# Elongin-C (ELOC) in Homo sapiens (entries 1 to 233 of 934)

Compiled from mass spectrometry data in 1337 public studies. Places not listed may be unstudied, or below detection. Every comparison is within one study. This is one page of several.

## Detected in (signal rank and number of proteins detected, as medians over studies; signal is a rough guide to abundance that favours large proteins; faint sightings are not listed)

MFM223 and MDA-MB-231 cells; rank 260 of 6900 (1 study)
OV81.2 cells; rank 270 of 7200 (1 study)
glioblastoma primary cells; rank 220 of 3200 (1 study)
SNU-423 cells; rank 320 of 6600 (1 study)
Hep3B2.1-7 cells; rank 320 of 6600 (1 study)
SK-N-BE(2)-C cells; rank 280 of 4700 (1 study)
PANC-1 and stellate cell co-culture; rank 190 of 2200 (1 study)
HCC1937 cells; rank 290 of 4100 (1 study)
SiHa cells (Homo sapiens with Human papillomavirus type 16); rank 290 of 3900 (1 study)
OMM2.5 cells; rank 280 of 3400 (1 study)
EBC-1 cells; rank 370 of 5000 (2 studies, 320 to 420)
Merkel cell carcinoma xenograft tumor (Homo sapiens with Mus musculus); rank 600 of 11000 (1 study)
patient-derived glioblastoma cells; rank 390 of 4100 (1 study)
hTERT RPE-1 cells; rank 520 of 7100 (3 studies, 460 to 2800)
head and neck squamous cell carcinoma tumor; rank 590 of 9200 (1 study)
NCI-H660 cells; rank 600 of 9500 (1 study)
HEK293 Flp-In cells; rank 570 of 8400 (1 study)
sperm; rank 370 of 3300 (8 studies, middle half 220 to 560)
SK-MEL-147 cells; rank 580 of 8000 (1 study)
mammary xenograft tumor (Homo sapiens with Mus musculus); rank 600 of 8100 (1 study)
mobilized peripheral blood CD34+ cells; rank 610 of 8300 (1 study)
leukemic stem/progenitor cells; rank 590 of 7800 (1 study)
iPSC-derived dopaminergic neurons; rank 630 of 8800 (1 study)
Flp-In 293 cells; rank 610 of 7700 (1 study)
HMEC-1 cells; rank 400 of 3300 (1 study)
iPSC-derived myoblasts; rank 540 of 5700 (1 study)
A431 cells; rank 560 of 6200 (4 studies, 440 to 830)
PEO1 cells; rank 580 of 6300 (1 study)
meibomian gland carcinoma cells; rank 450 of 3800 (1 study)
HEK293T cells (Homo sapiens with Severe acute respiratory syndrome coronavirus 2); rank 540 of 5200 (1 study)
OPM-2 cells; rank 670 of 8100 (1 study)
Ewing sarcoma cells; rank 640 of 7300 (1 study)
HGEK-16 gingival keratinocytes (Homo sapiens with Aggregatibacter aphrophilus with Aggregatibacter actinomycetemcomitans); rank 430 of 3300 (1 study)
teratoma; rank 440 of 3400 (1 study)
SK-BR-3 cells; rank 570 of 5600 (3 studies, 370 to 2000)
germinal vesicle oocytes; rank 590 of 6000 (1 study)
A549-ACE2 cells (Homo sapiens with Severe acute respiratory syndrome-related coronavirus); rank 580 of 5700 (1 study)
2-cell embryo; rank 600 of 6100 (1 study)
1321N1 cells; rank 810 of 11000 (1 study)
SK-MEL-239 cells; rank 530 of 4700 (1 study)
colon cancer cells; rank 610 of 6100 (1 study)
BLM cells; rank 690 of 7700 (1 study)
Panc-1 cells; rank 590 of 5600 (8 studies, middle half 500 to 820)
iPSC-derived astrocytes (Homo sapiens with JC polyomavirus); rank 690 of 7600 (1 study)
bronchial epithelial cells (Homo sapiens with Severe acute respiratory syndrome-related coronavirus); rank 590 of 5400 (1 study)
OVCAR-8 cells; rank 620 of 6000 (3 studies, 530 to 870)
HGEK-16 gingival keratinocytes (Homo sapiens with Aggregatibacter aphrophilus); rank 460 of 3300 (1 study)
HGEK-16 gingival keratinocytes; rank 440 of 3100 (1 study)
skin organoid epidermis; rank 680 of 7100 (1 study)
AMO-1 cells; rank 600 of 5300 (1 study)
B-ALL cells; rank 350 of 1800 (1 study)
IMR-90 cells; rank 710 of 7500 (1 study)
blastocyst; rank 630 of 5800 (1 study)
microglia; rank 710 of 7200 (1 study)
U1 cells (Homo sapiens with Human immunodeficiency virus 1); rank 670 of 6400 (1 study)
QBI-293 cells; rank 700 of 7000 (1 study)
MAST109 cells; rank 780 of 8700 (1 study)
GAMG cells; rank 710 of 7000 (2 studies, 510 to 900)
mature monocyte-derived dendritic cells; rank 520 of 3800 (1 study)
HCT-15 cells; rank 660 of 5900 (2 studies, 170 to 1100)
colorectal cancer organoids; rank 690 of 6200 (3 studies, 520 to 3500)
HGEK-16 gingival keratinocytes (Homo sapiens with Aggregatibacter actinomycetemcomitans); rank 510 of 3300 (1 study)
BE(2)-C cells; rank 650 of 5400 (2 studies, 340 to 970)
hESC-derived organoids; rank 750 of 7200 (1 study)
Huh7 xenograft tumor (Homo sapiens with Mus musculus); rank 600 of 4400 (1 study)
pancreatic cancer cells; rank 760 of 7000 (2 studies, 650 to 860)
mature monocyte-derived dendritic cells (Homo sapiens with human herpesvirus 1); rank 560 of 3800 (1 study)
bronchial epithelial cells (Homo sapiens with Severe acute respiratory syndrome coronavirus 2); rank 660 of 5400 (1 study)
lymphoma cell lines; rank 870 of 9100 (1 study)
reticulocytes; rank 320 of 1200 (1 study)
mature monocyte-derived dendritic cells (Homo sapiens with human herpesvirus 2); rank 570 of 3800 (1 study)
SKOV3-IP1 cells; rank 740 of 6300 (1 study)
KCNR cells; rank 870 of 8700 (1 study)
SEM cells; rank 840 of 8100 (1 study)
monocyte-derived mature dendritic cells; rank 580 of 3900 (1 study)
SUP-T1 cells; rank 490 of 2700 (2 studies, 350 to 630)
HCCLM3 cells; rank 730 of 5800 (1 study)
iPSC-derived midbrain dopaminergic neurons; rank 790 of 6800 (2 studies, 510 to 1100)
monocyte-derived mature dendritic cells (Homo sapiens with Human alphaherpesvirus 1); rank 600 of 3900 (1 study)
NCI-H2030 cells; rank 720 of 5600 (2 studies, 430 to 1000)
monocyte-derived mature dendritic cells (Homo sapiens with Human alphaherpesvirus 2); rank 600 of 3900 (1 study)
stem cell-derived islets; rank 660 of 4700 (1 study)
KARPAS-45 cells; rank 560 of 3400 (1 study)
mesenchymal stem cells; rank 760 of 6300 (3 studies, 720 to 1800)
OCI-AML3 cells; rank 640 of 4300 (3 studies, 600 to 1000)
H9 embryonic stem cells; rank 650 of 4600 (1 study)
LS180 cells; rank 1000 of 11000 (1 study)
SK-MEL-28 cells; rank 830 of 7000 (2 studies, 810 to 840)
293T cells (Homo sapiens with Severe acute respiratory syndrome coronavirus 2); rank 860 of 7600 (1 study)
SeAx cells; rank 580 of 3500 (1 study)
cultured cancer cells; rank 910 of 8300 (1 study)
RD cells; rank 890 of 7700 (2 studies, 880 to 890)
gingival fibroblasts (Homo sapiens with Human alphaherpesvirus 1); rank 730 of 5200 (1 study)
LS1034 cells; rank 900 of 7900 (1 study)
Mast97 cells; rank 950 of 8700 (1 study)
MDA-MB-415 cells; rank 650 of 4000 (1 study)
BeWo b30 cells; rank 640 of 4000 (1 study)
A549-ACE2 cells; rank 770 of 5700 (3 studies, 560 to 2600)
PC-3 cells; rank 820 of 6400 (9 studies, middle half 610 to 1400)
HEL cells; rank 760 of 5500 (1 study)
pluripotent stem cell-derived neurons; rank 650 of 4100 (1 study)
N/TERT keratinocytes; rank 710 of 4700 (1 study)
jejunal enteroids; rank 850 of 6700 (1 study)
HMy2.C1R cells; rank 910 of 7700 (1 study)
OVCAR-3 cells; rank 890 of 7300 (3 studies, 760 to 1200)
cholangiocytes; rank 900 of 7500 (1 study)
induced hepatocytes; rank 800 of 5900 (1 study)
IMR-32 cells; rank 600 of 3200 (1 study)
cardiac endothelial cells; rank 980 of 8400 (1 study)
A549-ACE2 cells (Homo sapiens with Severe acute respiratory syndrome coronavirus 2); rank 810 of 5700 (3 studies, 550 to 2600)
bone marrow leukemic blasts; rank 500 of 2200 (1 study)
bone marrow mesenchymal progenitor cells; rank 630 of 3500 (1 study)
WM-266-4 cells; rank 530 of 2500 (1 study)
soleus muscle; rank 740 of 4700 (2 studies, 690 to 780)
MD55A3 cells; rank 940 of 7700 (1 study)
iPSC-derived midbrain progenitor cells; rank 880 of 6700 (1 study)
Ramos cells; rank 720 of 4500 (5 studies, 440 to 940)
differentiated neural progenitor cells; rank 830 of 5900 (1 study)
pancreatic cancer cell lines; rank 640 of 3500 (1 study)
ERα-CALUX cells; rank 740 of 4700 (1 study)
AGS cells; rank 790 of 5300 (3 studies, 740 to 1100)
NCI-H1975 cells; rank 800 of 5500 (2 studies, 640 to 970)
451Lu cells; rank 680 of 4000 (1 study)
KGN cells; rank 690 of 4100 (3 studies, 530 to 1100)
NLF cells; rank 650 of 3600 (1 study)
SK-MEL-2 cells; rank 890 of 6600 (1 study)
NT2 cells; rank 860 of 6100 (2 studies, 630 to 1100)
SH-SY5Y cells; rank 940 of 7300 (14 studies, middle half 820 to 1200)
AC16 cells (Homo sapiens with Severe acute respiratory syndrome coronavirus 2); rank 730 of 4400 (1 study)
Mono-Mac-6 cells; rank 850 of 6000 (1 study)
RCC4 cells; rank 880 of 6300 (1 study)
endothelial colony forming cells; rank 1000 of 8300 (1 study)
PLB-985 cells; rank 860 of 5900 (1 study)
LN-18 cells; rank 530 of 2300 (1 study)
HPNE cells; rank 790 of 4900 (1 study)
Jurkat cells; rank 870 of 5900 (18 studies, middle half 770 to 1200)
neural stem cells; rank 1000 of 8400 (2 studies, 670 to 1400)
mammary epithelial and breast cancer cell lines; rank 740 of 4300 (1 study)
myoblasts (Homo sapiens with Zika virus); rank 650 of 3300 (1 study)
prostate cancer cells; rank 960 of 7100 (3 studies, 600 to 1500)
P12-ICHIKAWA cells; rank 660 of 3300 (1 study)
myoblasts; rank 590 of 2700 (2 studies, 550 to 640)
cultured adipocytes; rank 890 of 6000 (1 study)
neuroblastoma cells; rank 550 of 2300 (2 studies, 320 to 780)
QH cells; rank 680 of 3500 (1 study)
MV4-11 cells; rank 920 of 6300 (6 studies, 340 to 1200)
liver endothelial cells; rank 1100 of 8400 (1 study)
pericytes (Homo sapiens with Severe acute respiratory syndrome coronavirus 2); rank 930 of 6500 (1 study)
choroid plexus organoids; rank 920 of 6300 (1 study)
HPAF-II cells; rank 720 of 3800 (2 studies, 620 to 810)
U251 cells; rank 860 of 5400 (3 studies, 790 to 980)
sensorimotor cortex; rank 660 of 3200 (1 study)
iPSC-derived cardiomyocytes; rank 900 of 6000 (7 studies, 430 to 1700)
HT-29 cells; rank 1000 of 7500 (5 studies, 700 to 2700)
H1792 cells; rank 640 of 2900 (1 study)
LP-1 cells; rank 1100 of 8100 (1 study)
coronary artery endothelial cells; rank 740 of 3900 (4 studies, 490 to 900)
K562 cells; rank 910 of 5900 (22 studies, middle half 660 to 1100)
skin fibroblasts; rank 760 of 4100 (8 studies, middle half 560 to 1700)
tumor pericytes; rank 890 of 5600 (1 study)
293T cells; rank 870 of 5400 (2 studies, 830 to 910)
amniotic fluid cells; rank 620 of 2700 (1 study)
naive pluripotent stem cells; rank 780 of 4300 (1 study)
pluripotent stem cells; rank 890 of 5600 (1 study)
OV231 cells; rank 1000 of 7200 (1 study)
bronchial epithelial cells; rank 800 of 4600 (2 studies, 670 to 940)
HK-2 cells (Homo sapiens with Severe acute respiratory syndrome coronavirus 2); rank 780 of 4300 (1 study)
pancreatic stellate cells; rank 610 of 2600 (2 studies, 400 to 830)
brainstem; rank 760 of 4000 (1 study)
brain endothelial cells; rank 1100 of 8500 (1 study)
HBEC3-KT cells; rank 820 of 4600 (1 study)
A1847 cells; rank 800 of 4400 (1 study)
iPSC-derived macrophages; rank 740 of 3700 (3 studies, 680 to 1900)
blood outgrowth endothelial cells; rank 1100 of 8300 (1 study)
OCI-AML2 cells; rank 880 of 5200 (2 studies, 710 to 1000)
neural progenitor cells; rank 1000 of 7300 (3 studies, 980 to 1500)
SW1990 cells; rank 1000 of 7000 (1 study)
lung endothelial cells; rank 1100 of 8500 (1 study)
A375R cells; rank 920 of 5600 (1 study)
middle temporal gyrus; rank 700 of 3200 (1 study)
U2OS cells; rank 880 of 5200 (18 studies, middle half 760 to 1300)
H1299 cells; rank 1000 of 7300 (3 studies, 450 to 1200)
A375 cells; rank 920 of 5600 (14 studies, middle half 720 to 1200)
MOLM-13 cells; rank 940 of 5800 (3 studies, 240 to 1200)
brainstem organoids; rank 670 of 3000 (1 study)
BEAS-2B cells; rank 620 of 2500 (3 studies, 290 to 1100)
SK-HEP-1 cells; rank 740 of 3600 (1 study)
EA.hy926 cells; rank 1100 of 7900 (2 studies, 900 to 1300)
synovial fibroblasts; rank 790 of 4100 (2 studies, 510 to 1100)
CCRF-CEM cells; rank 750 of 3600 (1 study)
SK-N-BE(2) cells (Homo sapiens with Human alphaherpesvirus 3); rank 930 of 5600 (1 study)
LX-2 cells; rank 1100 of 7300 (2 studies, 980 to 1100)
tumor interstitial fluid; rank 590 of 2200 (1 study)
iPSC-derived cardiac cells; rank 1000 of 6800 (1 study)
HSB-2 cells; rank 720 of 3300 (1 study)
HMC3 cells; rank 1100 of 8100 (2 studies, 770 to 1500)
induced pluripotent stem cells; rank 1000 of 6700 (19 studies, middle half 720 to 2000)
BJ-5ta cells; rank 1000 of 6400 (1 study)
SaOS-2 cells; rank 930 of 5400 (2 studies, 680 to 1200)
adipose-derived stem cells; rank 700 of 3100 (1 study)
pancreatic neuroendocrine neoplasm; rank 1100 of 7000 (1 study)
anterior lens capsule; rank 940 of 5500 (1 study)
HFF-1 cells; rank 870 of 4700 (4 studies, 730 to 1300)
ALL-SIL cells; rank 730 of 3300 (1 study)
LPS141 cells; rank 1000 of 6600 (1 study)
Caki-2 cells; rank 590 of 2100 (2 studies, 480 to 700)
lens; rank 380 of 880 (2 studies)
iPSC-derived neurons; rank 1000 of 6600 (5 studies, 570 to 4400)
testis; rank 980 of 5700 (1 study)
olfactory mucosa; rank 740 of 3300 (1 study)
A431/CCKBR cells; rank 770 of 3500 (1 study)
UT-7 cells; rank 990 of 5900 (1 study)
ACHN cells; rank 760 of 3400 (1 study)
HEK293 cells; rank 960 of 5500 (52 studies, middle half 610 to 1200)
kidney endothelial cells; rank 1200 of 8500 (1 study)
PL-21 cells; rank 990 of 5700 (1 study)
RS4;11 cells; rank 990 of 5800 (1 study)
frontal lobe; rank 710 of 3000 (1 study)
interventricular septum; rank 960 of 5400 (1 study)
induced neurons; rank 1000 of 5900 (5 studies, 760 to 1900)
MCF7 cells; rank 850 of 4200 (35 studies, middle half 630 to 1100)
kidney organoids; rank 810 of 3800 (2 studies, 810 to 820)
KG-1 cells; rank 1000 of 6000 (1 study)
Huh7 cells; rank 1100 of 7200 (11 studies, middle half 800 to 1300)
MM6 cells; rank 1000 of 5900 (1 study)
SUIT-2.028 cells; rank 550 of 1700 (1 study)
SK-N-SH cells (Homo sapiens with Japanese encephalitis virus); rank 750 of 3200 (1 study)
intrahepatic cholangiocarcinoma cell lines; rank 680 of 2700 (1 study)
DLD-1 cells; rank 820 of 3800 (9 studies, middle half 630 to 1100)
SIG-M5 cells; rank 1000 of 5800 (1 study)
limbal epithelial stem cells; rank 850 of 4100 (1 study)
SU-DIPGXIII cells; rank 680 of 2600 (1 study)
SK-N-SH cells (Homo sapiens with West Nile virus); rank 760 of 3200 (1 study)